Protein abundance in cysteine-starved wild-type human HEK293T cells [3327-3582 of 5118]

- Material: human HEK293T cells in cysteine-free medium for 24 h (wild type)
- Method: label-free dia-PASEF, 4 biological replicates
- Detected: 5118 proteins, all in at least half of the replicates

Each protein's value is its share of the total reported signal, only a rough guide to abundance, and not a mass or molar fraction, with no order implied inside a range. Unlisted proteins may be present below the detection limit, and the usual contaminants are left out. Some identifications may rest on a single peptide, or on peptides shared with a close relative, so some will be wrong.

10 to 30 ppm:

| gene | description |
| --- | --- |
| ACADVL | Very long-chain specific acyl-CoA dehydrogenase, mitochondrial |
| ACOT1 | Acyl-coenzyme A thioesterase 1 |
| ACTR10 | Actin-related protein 10 |
| ACTR6 | Actin-related protein 6 |
| ACYP2 | Acylphosphatase-2 |
| ADAT2 | tRNA-specific adenosine deaminase 2 |
| ADGRL2 | Adhesion G protein-coupled receptor L2 |
| ADNP | Activity-dependent neuroprotector homeobox protein |
| AHDC1 | Transcription factor Gibbin |
| AKIRIN2 | Akirin-2 |
| AMD1 | S-adenosylmethionine decarboxylase proenzyme |
| ANKHD1 | Ankyrin repeat and KH domain-containing protein 1 |
| ANKRD39 | Ankyrin repeat domain-containing protein 39 |
| ANKRD49 | Ankyrin repeat domain-containing protein 49 |
| ANKS1A | Ankyrin repeat and SAM domain-containing protein 1A |
| AP3B1 | AP-3 complex subunit beta-1 |
| APOL2 | Apolipoprotein L2 |
| AQR | RNA helicase aquarius |
| ARHGAP17 | Rho GTPase-activating protein 17 |
| ARID3B | AT-rich interactive domain-containing protein 3B |
| ARID4B | AT-rich interactive domain-containing protein 4B |
| ARLN | Sarcoplasmic/endoplasmic reticulum calcium ATPase regulator ARLN |
| ATAD1 | Outer mitochondrial transmembrane helix translocase |
| ATG9A | Autophagy-related protein 9A |
| ATPAF2 | ATP synthase mitochondrial F1 complex assembly factor 2 |
| ATRAID | All-trans retinoic acid-induced differentiation factor |
| BAG1 | BAG family molecular chaperone regulator 1 |
| BCL2L12 | Bcl-2-like protein 12 |
| BCL2L13 | Bcl-2-like protein 13 |
| BMI1 | Polycomb complex protein BMI-1 |
| BMS1 | Ribosome biogenesis protein BMS1 homolog |
| BNIP1 | Vesicle transport protein SEC20 |
| BORCS5 | BLOC-1-related complex subunit 5 |
| BORCS6 | BLOC-1-related complex subunit 6 |
| BRAP | BRCA1-associated protein |
| BUD31 | Protein BUD31 homolog |
| C1orf50 | Uncharacterized protein C1orf50 |
| C8orf33 | UPF0488 protein C8orf33 |
| CA8 | Carbonic anhydrase-related protein |
| CALCB | Calcitonin gene-related peptide 2 |
| CCNA2 | Cyclin-A2 |
| CD58 | Lymphocyte function-associated antigen 3 |
| CD99L2 | CD99 antigen-like protein 2 |
| CDC45 | Cell division control protein 45 homolog |
| CENPH | Centromere protein H |
| CHID1 | Chitinase domain-containing protein 1 |
| CHMP6 | Charged multivesicular body protein 6 |
| CKAP2L | Cytoskeleton-associated protein 2-like |
| CLPB | Mitochondrial disaggregase |
| CMAS | N-acylneuraminate cytidylyltransferase |
| CNOT2 | CCR4-NOT transcription complex subunit 2 |
| CNOT9 | CCR4-NOT transcription complex subunit 9 |
| COL6A2 | Collagen alpha-2(VI) chain |
| COQ9 | Ubiquinone biosynthesis protein COQ9, mitochondrial |
| CRYBG3 | Very large A-kinase anchor protein |
| CTSH | Pro-cathepsin H |
| CTSZ | Cathepsin Z |
| CWF19L1 | CWF19-like protein 1 |
| CYFIP1 | Cytoplasmic FMR1-interacting protein 1 |
| DAXX | Death domain-associated protein 6 |
| DCAF13 | DDB1- and CUL4-associated factor 13 |
| DDX19B | ATP-dependent RNA helicase DDX19B |
| DDX50 | ATP-dependent RNA helicase DDX50 |
| DEAF1 | Deformed epidermal autoregulatory factor 1 homolog |
| DHX16 | Pre-mRNA-splicing factor ATP-dependent RNA helicase DHX16 |
| DHX30 | ATP-dependent RNA helicase DHX30 |
| DNPEP | Aspartyl aminopeptidase |
| DPF3 | Zinc finger protein DPF3 |
| DPH5 | Diphthine methyl ester synthase |
| DPP9 | Dipeptidyl peptidase 9 |
| DVL2 | Segment polarity protein dishevelled homolog DVL-2 |
| EED | Polycomb protein EED |
| EIF2AK2 | Interferon-induced, double-stranded RNA-activated protein kinase |
| EIF2B4 | Translation initiation factor eIF2B subunit delta |
| EIF2B5 | Translation initiation factor eIF2B subunit epsilon |
| EMC1 | ER membrane protein complex subunit 1 |
| EPDR1 | Mammalian ependymin-related protein 1 |
| ERAP1 | Endoplasmic reticulum aminopeptidase 1 |
| ERICH1 | Glutamate-rich protein 1 |
| ERLIN1 | Erlin-1 |
| FARSA | Phenylalanine--tRNA ligase alpha subunit |
| FBN2 | Fibrillin-2 |
| FBXO30 | F-box only protein 30 |
| FNTA | Protein farnesyltransferase/geranylgeranyltransferase type-1 subunit alpha |
| FOXJ3 | Forkhead box protein J3 |
| FOXO3 | Forkhead box protein O3 |
| FTO | Alpha-ketoglutarate-dependent dioxygenase FTO |
| FYTTD1 | UAP56-interacting factor |
| GALE | UDP-glucose 4-epimerase |
| GALNT2 | Polypeptide N-acetylgalactosaminyltransferase 2 |
| GAMT | Guanidinoacetate N-methyltransferase |
| GIPC1 | PDZ domain-containing protein GIPC1 |
| GNA13 | Guanine nucleotide-binding protein subunit alpha-13 |
| GNB1L | Guanine nucleotide-binding protein subunit beta-like protein 1 |
| GOLPH3L | Golgi phosphoprotein 3-like |
| GPBP1 | Vasculin |
| GPX8 | Probable glutathione peroxidase 8 |
| GTF3C3 | General transcription factor 3C polypeptide 3 |
| HABP4 | Intracellular hyaluronan-binding protein 4 |
| HAUS5 | HAUS augmin-like complex subunit 5 |
| HIKESHI | Protein Hikeshi |
| HOMER1 | Homer protein homolog 1 |
| HS1BP3 | HCLS1-binding protein 3 |
| HSP90AA4P | Putative heat shock protein HSP 90-alpha A4 |
| HSPA2 | Heat shock-related 70 kDa protein 2 |
| HTATIP2 | Protein HTATIP2 |
| IMP3 | U3 small nucleolar ribonucleoprotein protein IMP3 |
| ING2 | Inhibitor of growth protein 2 |
| ING3 | Inhibitor of growth protein 3 |
| INO80B | INO80 complex subunit B |
| IPO8 | Importin-8 |
| JUND | Transcription factor JunD |
| KCTD5 | BTB/POZ domain-containing protein KCTD5 |
| KIF20B | Kinesin-like protein KIF20B |
| KLF3 | Krueppel-like factor 3 |
| LAMB1 | Laminin subunit beta-1 |
| LIG3 | DNA ligase 3 |
| LIMS1 | LIM and senescent cell antigen-like-containing domain protein 1 |
| LIN52 | Protein lin-52 homolog |
| LPP | Lipoma-preferred partner |
| LYSMD1 | LysM and putative peptidoglycan-binding domain-containing protein 1 |
| MACF1 | Microtubule-actin cross-linking factor 1, isoforms 1/2/3/4/5 |
| MACROD1 | ADP-ribose glycohydrolase MACROD1 |
| MALSU1 | Mitochondrial assembly of ribosomal large subunit protein 1 |
| MAP3K7 | Mitogen-activated protein kinase kinase kinase 7 |
| MAPKAPK2 | MAP kinase-activated protein kinase 2 |
| MED1 | Mediator of RNA polymerase II transcription subunit 1 |
| MED18 | Mediator of RNA polymerase II transcription subunit 18 |
| MED7 | Mediator of RNA polymerase II transcription subunit 7 |
| MEX3C | RNA-binding E3 ubiquitin-protein ligase MEX3C |
| Mgu | Uroporphyrinogen-III synthase |
| MICU1 | Calcium uptake protein 1, mitochondrial |
| MID1IP1 | Mid1-interacting protein 1 |
| MIER3 | Mesoderm induction early response protein 3 |
| MORC3 | MORC family CW-type zinc finger protein 3 |
| MRM3 | rRNA methyltransferase 3, mitochondrial |
| MRPL18 | Large ribosomal subunit protein uL18m |
| MRPL19 | Large ribosomal subunit protein bL19m |
| MRPL9 | Large ribosomal subunit protein bL9m |
| MRPS11 | Small ribosomal subunit protein uS11m |
| MSI1 | RNA-binding protein Musashi homolog 1 |
| MSRB3 | Methionine-R-sulfoxide reductase B3 |
| MTFR1 | Mitochondrial fission regulator 1 |
| MTURN | Maturin |
| NCDN | Neurochondrin |
| NDRG2 | Protein NDRG2 |
| NECAP1 | Adaptin ear-binding coat-associated protein 1 |
| NECAP2 | Adaptin ear-binding coat-associated protein 2 |
| NFYA | Nuclear transcription factor Y subunit alpha |
| NHSL3 | NHS-like protein 3 |
| NIT1 | Deaminated glutathione amidase |
| NIT2 | Omega-amidase NIT2 |
| NOL10 | Nucleolar protein 10 |
| NSMCE4A | Non-structural maintenance of chromosomes element 4 homolog A |
| NT5C3B | 7-methylguanosine phosphate-specific 5'-nucleotidase |
| NT5DC3 | 5'-nucleotidase domain-containing protein 3 |
| NUDT15 | Nucleotide triphosphate diphosphatase NUDT15 |
| NUDT4 | Diphosphoinositol polyphosphate phosphohydrolase 2 |
| OGDH | 2-oxoglutarate dehydrogenase complex component E1 |
| OSBPL1A | Oxysterol-binding protein-related protein 1 |
| OSBPL9 | Oxysterol-binding protein-related protein 9 |
| PABIR1 | PPP2R1A-PPP2R2A-interacting phosphatase regulator 1 |
| PARD6B | Partitioning defective 6 homolog beta |
| PBXIP1 | Pre-B-cell leukemia transcription factor-interacting protein 1 |
| PDCD2L | Programmed cell death protein 2-like |
| PDS5B | Sister chromatid cohesion protein PDS5 homolog B |
| PHIP | PH-interacting protein |
| PHRF1 | PHD and RING finger domain-containing protein 1 |
| PIP4K2C | Phosphatidylinositol 5-phosphate 4-kinase type-2 gamma |
| PIP5K1A | Phosphatidylinositol 4-phosphate 5-kinase type-1 alpha |
| PKN2 | Serine/threonine-protein kinase N2 |
| PKNOX1 | Homeobox protein PKNOX1 |
| PLCG1 | 1-phosphatidylinositol 4,5-bisphosphate phosphodiesterase gamma-1 |
| PMVK | Phosphomevalonate kinase |
| POGLUT2 | Protein O-glucosyltransferase 2 |
| POLD2 | DNA polymerase delta subunit 2 |
| POLR3D | DNA-directed RNA polymerase III subunit RPC4 |
| PPP1R14C | Protein phosphatase 1 regulatory subunit 14C |
| PPP6R1 | Serine/threonine-protein phosphatase 6 regulatory subunit 1 |
| PRC1 | Protein regulator of cytokinesis 1 |
| PRIM1 | DNA primase small subunit |
| PROCR | Endothelial protein C receptor |
| PRPF38B | Pre-mRNA-splicing factor 38B |
| PSMG1 | Proteasome assembly chaperone 1 |
| PTGES2 | Prostaglandin E synthase 2 |
| PUDP | Pseudouridine-5'-phosphatase |
| PURB | Transcriptional regulator protein Pur-beta |
| Q6ZSR9 | Uncharacterized protein FLJ45252 |
| QSER1 | Glutamine and serine-rich protein 1 |
| RAB18 | Ras-related protein Rab-18 |
| RABAC1 | Prenylated Rab acceptor protein 1 |
| RCOR3 | REST corepressor 3 |
| RFC3 | Replication factor C subunit 3 |
| RGN | Regucalcin |
| RHOB | Rho-related GTP-binding protein RhoB |
| RIC8A | Chaperone Ric-8A |
| ROCK2 | Rho-associated protein kinase 2 |
| RPF2 | Ribosome production factor 2 homolog |
| RPL7L1 | Ribosomal protein uL30-like |
| RPS6KA3 | Ribosomal protein S6 kinase alpha-3 |
| RRP8 | Ribosomal RNA-processing protein 8 |
| SAR1B | Small COPII coat GTPase SAR1B |
| SARS2 | Serine--tRNA ligase, mitochondrial |
| SCLY | Selenocysteine lyase |
| SEC23B | Protein transport protein Sec23B |
| SH3BGRL2 | SH3 domain-binding glutamic acid-rich-like protein 2 |
| SIVA1 | Apoptosis regulatory protein Siva |
| SLC25A24 | Mitochondrial adenyl nucleotide antiporter SLC25A24 |
| SLC25A4 | ADP/ATP translocase 1 |
| SLC29A1 | Equilibrative nucleoside transporter 1 |
| SLC38A2 | Sodium-coupled neutral amino acid symporter 2 |
| SMARCC2 | SWI/SNF complex subunit SMARCC2 |
| SMIM20 | Small integral membrane protein 20 |
| SNX4 | Sorting nexin-4 |
| SPARC | SPARC |
| SPCS3 | Signal peptidase complex subunit 3 |
| SPTBN2 | Spectrin beta chain, non-erythrocytic 2 |
| SRPK1 | SRSF protein kinase 1 |
| SRSF12 | Serine/arginine-rich splicing factor 12 |
| SS18L2 | SS18-like protein 2 |
| STX4 | Syntaxin-4 |
| STXBP4 | Syntaxin-binding protein 4 |
| SUGP2 | SURP and G-patch domain-containing protein 2 |
| SYMPK | Symplekin |
| TAF9 | Transcription initiation factor TFIID subunit 9 |
| TANK | TRAF family member-associated NF-kappa-B activator |
| TLE5 | TLE family member 5 |
| TLK2 | Serine/threonine-protein kinase tousled-like 2 |
| TMED4 | Transmembrane emp24 domain-containing protein 4 |
| TMED7 | Transmembrane emp24 domain-containing protein 7 |
| TMED8 | Protein TMED8 |
| TNIP1 | TNFAIP3-interacting protein 1 |
| TOLLIP | Toll-interacting protein |
| TOP2B | DNA topoisomerase 2-beta |
| TPRKB | EKC/KEOPS complex subunit TPRKB |
| TRAPPC5 | Trafficking protein particle complex subunit 5 |
| TRIP12 | E3 ubiquitin-protein ligase TRIP12 |
| TSPYL1 | Testis-specific Y-encoded-like protein 1 |
| TUBB3 | Tubulin beta-3 chain |
| TWF1 | Twinfilin-1 |
| TXNRD2 | Thioredoxin reductase 2, mitochondrial |
| UBE2B | Ubiquitin-conjugating enzyme E2 B |
| UBE3A | Ubiquitin-protein ligase E3A |
| UMAD1 | UBAP1-MVB12-associated (UMA)-domain containing protein 1 |
| UTP15 | U3 small nucleolar RNA-associated protein 15 homolog |
| UTP6 | U3 small nucleolar RNA-associated protein 6 homolog |
| VKORC1 | Vitamin K epoxide reductase complex subunit 1 |
| VTI1A | Vesicle transport through interaction with t-SNAREs homolog 1A |
| WDR4 | tRNA (guanine-N(7)-)-methyltransferase non-catalytic subunit WDR4 |
| WIPF1 | WAS/WASL-interacting protein family member 1 |
| YAE1 | Protein YAE1 homolog |
| YARS2 | Tyrosine--tRNA ligase, mitochondrial |
| ZC3HAV1L | Zinc finger CCCH-type antiviral protein 1-like |
| ZFAND5 | AN1-type zinc finger protein 5 |
| ZMYND8 | MYND-type zinc finger-containing chromatin reader ZMYND8 |
| ZNF711 | Zinc finger protein 711 |